== Oryza sativa ESCRT-related protein CHMP1 (CHMP1) ==

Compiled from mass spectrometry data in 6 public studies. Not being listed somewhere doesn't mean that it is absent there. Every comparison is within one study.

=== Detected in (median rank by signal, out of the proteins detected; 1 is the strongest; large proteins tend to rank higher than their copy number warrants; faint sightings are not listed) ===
- seed  #2000 of 6000 (1 study)
- seedling  #1800 of 4200 (1 study)
- leaf  #3100 of 6800 (4 studies, 640 to 4500)
- shoot (Oryza sativa with Rhizoctonia solani)  #2700 of 4300 (1 study)
- shoot  #2800 of 4300 (1 study)

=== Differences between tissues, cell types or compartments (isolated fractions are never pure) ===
- Oryza sativa | seed vs leaf | 2.9-fold higher (n=3)